# Glycine max A0A0R0IL89 Alpha-galactosidase

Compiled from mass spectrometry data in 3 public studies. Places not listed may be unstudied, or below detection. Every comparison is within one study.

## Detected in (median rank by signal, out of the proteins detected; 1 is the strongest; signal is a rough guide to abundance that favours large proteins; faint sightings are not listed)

- leaf — #2200 of 4500 (2 studies, 720 to 3600)
- alternative protein food — #2200 of 4300 (1 study)

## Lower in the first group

- first trifoliate leaves of soybean (Williams 82) seedlings grown hydroponically | low phosphate vs high phosphate | 1.9-fold (n=3)